== Proteome of planktonic Yersinia pestis CO92 grown in vitro at 37 °C (1 to 271 of 1630) ==

Yersinia pestis, the plague bacterium, was grown for 24 h as free-floating (planktonic) cells in liquid medium at 37 °C, the temperature of its mammalian host. The cells were boiled in SDS sample buffer, separated by gel electrophoresis and analysed whole. The culture served as a comparison for bacterial aggregates recovered from infected fleas, which live at lower temperatures.

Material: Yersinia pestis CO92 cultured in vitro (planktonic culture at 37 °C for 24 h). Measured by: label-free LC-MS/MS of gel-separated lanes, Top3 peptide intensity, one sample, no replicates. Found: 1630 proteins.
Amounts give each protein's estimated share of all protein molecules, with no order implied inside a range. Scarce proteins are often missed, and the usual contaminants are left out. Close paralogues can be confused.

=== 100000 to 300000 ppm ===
symbol,accession,description
ail,A0A5P8YI02,Attachment invasion locus protein

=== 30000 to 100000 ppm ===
symbol,accession,description
gapA,A0A5P8YF73,NAD-dependent glyceraldehyde-3-phosphate dehydrogenase

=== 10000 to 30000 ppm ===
gene,protein id,description
adhE,A0A5P8YFQ5,Aldehyde-alcohol dehydrogenase
ahpC,A0A2S9PJE2,Alkyl hydroperoxide reductase C
cysK,A0A5P8YHK6,Cysteine synthase
groEL,Q8ZIY3,Chaperonin GroEL
hdeD,A0A2U2GWV6,Putative membrane protein
ompA,Q8ZG77,Outer membrane protein A
ompC,A0A5P8YDT4,"Outer membrane protein C, porin"
pfl,A0A5P8YGG4,Formate C-acetyltransferase
rplB,P60436,Large ribosomal subunit protein uL2
rpsC,Q8ZJA6,Small ribosomal subunit protein uS3
tufA,Q8ZJB2,Elongation factor Tu-A

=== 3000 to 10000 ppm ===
gene,accession,protein
argB,Q8ZA87,Acetylglutamate kinase
atpA,Q8Z9S4,ATP synthase subunit alpha
atpB,Q7CFM3,ATP synthase subunit a
atpD,Q7CFM8,ATP synthase subunit beta
caf1,P26948,F1 capsule antigen
clpB,Q74X11,Chaperone protein ClpB
cydA,A0A3N4BSX9,Cytochrome D ubiquinol oxidase subunit I
eno,Q8ZBN2,Enolase
fba,A0A380PJR2,Fructose-bisphosphate aldolase
fruA,A0A2S9PID2,"PTS system, fructose-specific IIBC component"
fusA,Q8ZJB3,Elongation factor G
glcA,A0A380PKL9,
groES,Q8ZIY4,Co-chaperonin GroES
hasF,Q7CGH2,ABC-transporter outer membrane component
leuS,Q8ZDF8,Leucine--tRNA ligase
lpp,Q8ZDZ6,Major outer membrane lipoprotein Lpp
pfkA,Q8ZJL6,ATP-dependent 6-phosphofructokinase
pgk,Q8ZHH3,Phosphoglycerate kinase
pla,P17811,Plasminogen activator
pntA,A0A380PC31,NAD(P) transhydrogenase subunit alpha
pntB,A0A3N4B4Y5,NAD(P) transhydrogenase subunit beta
rplA,Q8ZAP2,Large ribosomal subunit protein uL1
rplC,Q8ZJA9,Large ribosomal subunit protein uL3
rplD,P60730,Large ribosomal subunit protein uL4
rplE,Q8ZJA0,Large ribosomal subunit protein uL5
rplF,Q7CFT4,Large ribosomal subunit protein uL6
rplM,Q0WB88,Large ribosomal subunit protein uL13
rplO,Q8ZJ93,Large ribosomal subunit protein uL15
rplS,Q8ZBV0,Large ribosomal subunit protein bL19
rplT,Q8ZDW8,Large ribosomal subunit protein bL20
rpoB,Q8ZAP5,DNA-directed RNA polymerase subunit beta
rpoC,Q8D1H3,DNA-directed RNA polymerase subunit beta'
rpsA,A0A0H2W4C4,30S ribosomal protein S1
rpsB,Q8ZH66,Small ribosomal subunit protein uS2
rpsD,Q8ZJ88,Small ribosomal subunit protein uS4
rpsI,Q8ZB62,Small ribosomal subunit protein uS9
rpsM,Q8ZJ90,Small ribosomal subunit protein uS13
secA,Q7CGB6,Protein translocase subunit SecA
terD,A0A380PJI7,Tellurium resistance protein
tox,Q9RIC3,Toxin
tsf,Q8ZH65,Elongation factor Ts
tufB,Q8ZAN8,Elongation factor Tu-B
udp,A0A2U2H2T8,Uridine phosphorylase
ureC,Q9ZFR9,Urease subunit alpha
uvrY,A0A2U2GZ14,Response regulator protein

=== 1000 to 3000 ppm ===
gene name,protein id,protein
accD,Q0WDC3,Acetyl-coenzyme A carboxylase carboxyl transferase subunit beta
aceE,A0A5P8YC27,Pyruvate dehydrogenase E1 component
aceF,A0A5P8YD35,Dihydrolipoamide acetyltransferase component of pyruvate dehydrogenase complex
acrA,A0A2U2H3U5,Multidrug efflux protein
acrB,A0A2U2GXL5,DNA topoisomerase (ATP-hydrolyzing)
ams,A0A380PKJ8,Ribonuclease E
arnA,Q8ZDX8,Bifunctional polymyxin resistance protein ArnA
arnB,Q93PE0,UDP-4-amino-4-deoxy-L-arabinose--oxoglutarate aminotransferase
arnT,Q8ZDX9,Undecaprenyl phosphate-alpha-4-amino-4-deoxy-L-arabinose arabinosyl transferase
aroB,Q8ZJF6,3-dehydroquinate synthase
atpF,Q7CFM4,ATP synthase subunit b
atpG,Q8Z9S5,ATP synthase gamma chain
b0867,A0A3N4B5Z4,Probable N-acetylmuramoyl-L-alanine amidase
bamA,Q8ZH58,Outer membrane protein assembly factor BamA
bamB,Q7CJM5,Outer membrane protein assembly factor BamB
bipA,A0A380PIP1,Putative GTPase
capR,A0A5P8YJ65,Lon protease
cdfA,A0A454XWA1,Cyclopropane-fatty-acyl-phospholipid synthase
csdA,A0A5P8YBU8,Cold-shock dead-box protein A
cspC,A0A5P8YEJ4,Cold shock protein
cyoB,A0A3N4B108,Cytochrome bo(3) ubiquinol oxidase subunit 1
cyoC,A0A3N4AY73,Cytochrome bo(3) ubiquinol oxidase subunit 3
dacA,A0A5P8YIQ8,Serine-type D-Ala-D-Ala carboxypeptidase
dapD,Q8ZH69,"2,3,4,5-tetrahydropyridine-2,6-dicarboxylate N-succinyltransferase"
dnaJ,Q8ZIM6,Chaperone protein DnaJ
dnaK,Q8ZIM7,Chaperone protein DnaK
excC,A0A380PP88,Peptidoglycan-associated lipoprotein Pal
fabB,A0A3N4B3P8,3-oxoacyl-[acyl-carrier-protein] synthase I
focA,A0A380SBQ2,Putative formate transporter 1
glgP,A0A5P8YBC1,"Alpha-1,4 glucan phosphorylase"
glmS,Q8Z9S8,Glutamine--fructose-6-phosphate aminotransferase [isomerizing]
glnA,A0A380PI11,Glutamine synthetase
gpmA,Q8ZGY5,"2,3-bisphosphoglycerate-dependent phosphoglycerate mutase"
grcA,Q8ZD84,Autonomous glycyl radical cofactor
hflA,Q0WJT5,Protein HflK
hldD,Q8ZJN4,ADP-L-glycero-D-manno-heptose-6-epimerase
hslI,A0A3N4B0J1,D-lactate dehydrogenase
htpG,P58482,Chaperone protein HtpG
ibpB,Q8Z9V6,Small heat shock protein IbpB
infB,Q8ZBC2,Translation initiation factor IF-2
katA,A0A5P8YDK8,Catalase
lgt,Q8ZHV0,Phosphatidylglycerol--prolipoprotein diacylglyceryl transferase
lpd,A0A5P8YCM5,Dihydrolipoyl dehydrogenase
lysS,Q8ZHK5,Lysine--tRNA ligase
manY,A0A5P8YE33,"PTS system, mannose-specific IIC component"
metK,Q8ZHG7,S-adenosylmethionine synthase
mukB,Q8ZG99,Chromosome partition protein MukB
nitA,A0A3N4B6L4,Transcription termination factor
nuoC,Q7CJ92,NADH-quinone oxidoreductase subunit C/D
nuoH,Q8ZDL3,NADH-quinone oxidoreductase subunit H
nuoL,A0A2S9PDJ9,NADH dehydrogenase I chain L
nuoM,A0A5P8YH33,NADH dehydrogenase I subunit M
nusA,A0A2U2H043,N utilization substance protein A
pcp,A0A380SAZ7,Putative lipoprotein
pgi,Q8ZAS2,Glucose-6-phosphate isomerase
pog,A0A5P8YJZ1,Putative stringent starvation protein A
poxB,A0A3N4B351,Pyruvate dehydrogenase [cytochrome]
prfC,Q8ZIR0,Peptide chain release factor 3
prlA,A0A380PIV1,Preprotein translocase SecY subunit
psaA,P31522,pH 6 antigen
recA,P37858,Protein RecA
rnr,A0A3N4BBH4,Exoribonuclease II
rplI,Q8ZB84,Large ribosomal subunit protein bL9
rplK,Q8ZAP1,Large ribosomal subunit protein uL11
rplN,Q7CFT7,Large ribosomal subunit protein uL14
rplP,Q8ZJA5,Large ribosomal subunit protein uL16
rplQ,Q7CFS8,Large ribosomal subunit protein bL17
rplR,Q8ZJ96,Large ribosomal subunit protein uL18
rplU,Q0WBD7,Large ribosomal subunit protein bL21
rplV,Q8ZJA7,Large ribosomal subunit protein uL22
rpmA,Q8ZBA7,Large ribosomal subunit protein bL27
rpmB,Q8ZJP2,Large ribosomal subunit protein bL28
rpoA,Q8ZJ87,DNA-directed RNA polymerase subunit alpha
rpsE,Q8ZJ95,Small ribosomal subunit protein uS5
rpsG,Q8ZJB4,Small ribosomal subunit protein uS7
rpsH,Q8ZJ98,Small ribosomal subunit protein uS8
rpsJ,P67906,Small ribosomal subunit protein uS10
rpsK,Q8ZJ89,Small ribosomal subunit protein uS11
rpsL,Q8ZJB5,Small ribosomal subunit protein uS12
rpsO,Q8ZBC5,Small ribosomal subunit protein uS15
rpsQ,Q8ZJA3,Small ribosomal subunit protein uS17
rpsR,Q8ZB83,Small ribosomal subunit protein bS18
secD,A0A5P8YIP1,Protein-export membrane protein SecD
secF,A0A5P8YIP5,Protein-export membrane protein SecF
serC,Q8ZGB4,Phosphoserine aminotransferase
sodB,A0A3N4B440,Superoxide dismutase
ssb,Q8ZJ06,Single-stranded DNA-binding protein
supX,A0A2S9PM60,Omega-protein
tal,Q8ZIN2,Transaldolase
terC,A0A2S9PHQ6,Tellurium resistance protein
terE,A0A2U2H198,Tellurium resistance protein
thrS,Q8ZDW5,Threonine--tRNA ligase
tkt,A0A380PKN5,Transketolase
tolB,Q8ZGZ1,Tol-Pal system protein TolB
tpiA,Q8ZJK9,Triosephosphate isomerase
trxB,A0A5P8YGL8,Thioredoxin reductase
ureB,P69990,Urease subunit beta
ureE,Q9ZFR8,Urease accessory protein UreE
uvrB,Q8ZGW7,UvrABC system protein B
yajC,A0A5P8YJD4,Sec translocon accessory complex subunit YajC
YPO0919,A0A2U2GVE3,Putative membrane protein
YPO1635,A0A2U2H2C5,Putative lipoprotein
YPO2124,A0A2S9PCT4,Hypothetical phage protein
YPO2155,A0A5P8YF64,Putative exported protein
YPO2174,A0A3N4BF92,UDP-glucose 6-dehydrogenase
YPO2675,A0A2U2H310,Putative potassium channel protein
YPO2855,A0A3N4AZ36,Putative protease

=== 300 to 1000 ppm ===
symbol,accession,name
adgA,A0A3N4AYX8,Glutamine-dependent NAD(+) synthetase
alaS,Q8ZBT8,Alanine--tRNA ligase
alt,A0A380PME5,RNA polymerase sigma factor RpoD
asnS,P58697,Asparagine--tRNA ligase
aspC,A0A3N4B4N9,Aspartate aminotransferase
aspS,Q8ZEV0,Aspartate--tRNA ligase
b4154,A0A2U2H3S9,Fumarate reductase flavoprotein subunit
caf1A,P26949,F1 capsule-anchoring protein
clpA,A0A5P8YGZ0,ATP-dependent Clp protease ATP-binding subunit
copA,Q8ZCA7,Copper-exporting P-type ATPase
crr,A0A3N4AYP3,"PTS system, glucose-specific IIA component"
cydB,A0A3N4B3P3,Cytochrome D ubiquinol oxidase subunit II
cyoA,A0A3N4AZI8,Ubiquinol oxidase subunit 2
dedC,A0A5P8YIK0,Dihydrofolate synthase/folylpolyglutamate synthase
degP,A0A3N4B9W7,Periplasmic serine endoprotease DegP-like
degQ,A0A5P8YKN0,Periplasmic serine endoprotease DegP-like
der,Q8ZCT9,GTPase Der
dnaF,A0A3N4B7H3,Ribonucleoside-diphosphate reductase
envB,A0A5P8YK51,Rod shape-determining protein MreB
fabG,A0A5P8YI04,3-oxoacyl-[acyl-carrier-protein] reductase
fmt,Q8ZJ80,Methionyl-tRNA formyltransferase
fpk,A0A2S9PID8,Phosphofructokinase
ftsH,A0A5P8YCE6,Cell division protein
fyuA,P46359,Pesticin receptor
glgA,Q8ZA78,Glycogen synthase
gltA,A0A380PMD7,Citrate synthase
glyA,Q8ZCR1,Serine hydroxymethyltransferase
gmhA,Q8ZBY7,Phosphoheptose isomerase
gnd,A0A5P8YG10,"6-phosphogluconate dehydrogenase, decarboxylating"
gptB,A0A3N4B6K1,PTS system mannose-specific EIIAB component
gst,A0A3N4B323,Glutathione S-transferase
guaA,Q8ZCU4,GMP synthase [glutamine-hydrolyzing]
guaB,Q0WD32,Inosine-5'-monophosphate dehydrogenase
guaC,Q8ZBI2,GMP reductase
gyrA,A0A380PMQ0,DNA topoisomerase (ATP-hydrolyzing)
hisS,Q8ZCT6,Histidine--tRNA ligase
hslU,Q8ZJJ5,ATP-dependent protease ATPase subunit HslU
icd,A0A3N4BGS6,Isocitrate dehydrogenase (NADP(+))
ileS,Q8ZIM0,Isoleucine--tRNA ligase
kdgR,A0A380PDT4,IclR-family transcriptional regulatory protein
kdsA,Q8ZEX4,2-dehydro-3-deoxyphosphooctonate aldolase
lldD,Q8ZFV8,L-lactate dehydrogenase
mdh,P61892,Malate dehydrogenase
metQ,Q8ZH40,D-methionine-binding lipoprotein MetQ
minD,A0A2U2GW42,Cell division inhibitor MinD
mraY,Q8ZIF2,Phospho-N-acetylmuramoyl-pentapeptide-transferase
msbA,Q8ZGA9,ATP-dependent lipid A-core flippase
nagE,A0A5P8YI44,"Pts system, N-acetylglucosamine-specific IIABC component"
ndh,A0A3N4B294,NADH dehydrogenase
nlpD,Q7CKC8,Lipoprotein
nuoA,Q0WDX2,NADH-quinone oxidoreductase subunit A
nuoN,Q7CJ84,NADH-quinone oxidoreductase subunit N
omp4,A0A5P8YHJ5,Putative outer membrane protein
pepD,A0A2S9PJA9,Aminoacyl-histidine dipeptidase
pgm,A0A5P8YI21,Phosphoglucomutase
pheS,Q8ZDX0,Phenylalanine--tRNA ligase alpha subunit
pheT,Q8ZDX1,Phenylalanine--tRNA ligase beta subunit
plsB,Q8ZJ18,Glycerol-3-phosphate acyltransferase
pnp,Q0WBF9,Polyribonucleotide nucleotidyltransferase
poaA,Q0WFU3,Bifunctional protein PutA
ppc,Q8ZA84,Phosphoenolpyruvate carboxylase
ppx,A0A5P8YHM7,Exopolyphosphatase
prc,A0A2U2H1V4,Tail-specific protease
prs,Q8ZEY2,Ribose-phosphate pyrophosphokinase
ptr,A0A2S9PIF9,Pitrilysin
ptsI,A0A3N4BMJ4,Phosphoenolpyruvate-protein phosphotransferase
purA,Q8ZIV7,Adenylosuccinate synthetase
pykA,A0A5P8YFJ9,Pyruvate kinase
pykF,A0A5P8YH58,Pyruvate kinase
pyrG,Q8ZBN1,CTP synthase
pyrH,Q8ZH64,Uridylate kinase
rapZ,Q8ZB41,RNase adapter protein RapZ
rplJ,Q8ZAP3,Large ribosomal subunit protein uL10
rplY,Q8ZGM4,Large ribosomal subunit protein bL25
rpsF,Q8ZB81,Small ribosomal subunit protein bS6
rpsP,Q8ZBU7,Small ribosomal subunit protein bS16
serS,Q8ZGC4,Serine--tRNA ligase
speA,Q8ZHG8,Biosynthetic arginine decarboxylase
speG,A0A5P8YIA2,Spermidine acetyltransferase
sucB,A0A2S9PCE7,2-oxoglutarate dehydrogenase complex component E2
sucD,A0A5P8YEE8,Succinyl-CoA synthetase alpha chain
terZ,A0A5P8YBN8,Tellurium resistance protein
thrC,A0A5P8YKD2,Threonine synthase
tig,Q8ZC64,Trigger factor
ubiE,Q8D1I3,Ubiquinone/menaquinone biosynthesis C-methyltransferase UbiE
ureG,P69992,Urease accessory protein UreG
uspA,Q8ZA49,Universal stress protein A
uvrA,Q8ZJ07,UvrABC system protein A
wecC,Q8ZAE4,UDP-N-acetyl-D-mannosamine dehydrogenase
wecG,Q8ZAF2,UDP-N-acetyl-D-mannosaminuronic acid transferase
yfiF,A0A5P8YK75,Putative tRNA/rRNA methyltransferase
yjcE,A0A380PIA0,Putative putative Na(+)/H(+) exchanger protein
YPO0153,A0A5P8YLD1,Conserved hypothetical membrane protein
YPO0168,A0A454XXH7,Helicase HerA-like C-terminal domain-containing protein
YPO0186,A0A3N4B1G9,Putative sugar transferase
YPO0363,A0A5P8YBL8,Putative membrane transport protein
YPO0417,A0A5P8YJZ6,Putative O-antigen biosynthesis protein
YPO0678,A0A3N4B7Q7,Putative iron-containing alcohol dehydrogenase
YPO1994,A0A380PDS5,Uncharacterized protein
YPO1995,A0A5P8YF82,Uncharacterized protein
YPO1996,A0A5P8YEV1,HEAT repeat domain-containing protein
YPO2156,A0A3N4B3L2,Putative glucose-6-phosphate 1-epimerase
YPO3025,A0A3N4B1E2,Uncharacterized protein
YPO3551,A0A2U2GZL7,Putative exported protein
YPO3671,A0A3N4AWE8,Putative carbon-nitrogen hydrolase
YPO3838,Q7CKY2,PEP_hydrolase domain-containing protein

The outer membrane protein Ail heads the list, followed by glycolytic enzymes, elongation factors, porins and ribosomal proteins. The virulence proteins F1 capsule antigen and plasminogen activator Pla are well represented, as is Ymt, the phospholipase D known as murine toxin (listed as tox), which is chiefly a flea-stage factor.